BT_0147, Lipoprotein, Bacteroides thetaiotaomicron

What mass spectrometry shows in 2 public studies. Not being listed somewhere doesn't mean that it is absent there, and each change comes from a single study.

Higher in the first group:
* whole cells of Bacteroides thetaiotaomicron VPI-5482; BT1221 (G6PDH) deletion vs wild type: quantified only in ΔG6PDH (n=6)
* whole cells of Bacteroides thetaiotaomicron VPI-5482; rokA (glucokinase) deletion vs wild type: quantified only in Δglk (n=5)
* whole cells of Bacteroides thetaiotaomicron VPI-5482; rokA deletion in ppGpp0 background vs ppGpp0 alone: 2.6-fold (n=6)

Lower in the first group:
* Bacteroides thetaiotaomicron VPI-5482 cultures in minimal medium; egg-white protein vs glucose as sole carbon source: 13-fold (n=3)
* Bacteroides thetaiotaomicron VPI-5482 cultures in minimal medium; mucin vs glucose as sole carbon source: 7-fold (n=3)
* Bacteroides thetaiotaomicron VPI-5482 cultures in minimal medium; soy protein vs glucose as sole carbon source: 12-fold (n=3)
* Bacteroides thetaiotaomicron VPI-5482 cultures in minimal medium; egg-white protein vs yeast protein as sole carbon source: 5.6-fold (n=4)